## PI 40:1

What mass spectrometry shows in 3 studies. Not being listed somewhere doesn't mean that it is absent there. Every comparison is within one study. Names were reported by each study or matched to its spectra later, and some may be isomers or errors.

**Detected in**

- BT-549 cells (Homo sapiens) | 1 study
- brain (Mus musculus) | 1 study
- spinal cord (Mus musculus) | 1 study
- Neuro2A cells (Mus musculus) | 1 study

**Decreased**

- Cre-positive (Myrf loss) vs Cre-negative, 12 weeks after tamoxifen [brain of Plp1-iCKO-Myrf mice]: 2.9x (n=5)
- Cre-positive (Myrf loss) vs Cre-negative, 18 weeks after tamoxifen [brain of Plp1-iCKO-Myrf mice]: 2.7x (n=6)
- ACSL1 siRNA vs non-targeting siRNA, both with vehicle [human BT-549 breast cancer cells]: 1.5x (n=3)
- Cre-positive (Myrf loss) vs Cre-negative, 18 weeks after tamoxifen [spinal cord of Plp1-iCKO-Myrf mice]: 2.2x (n=8)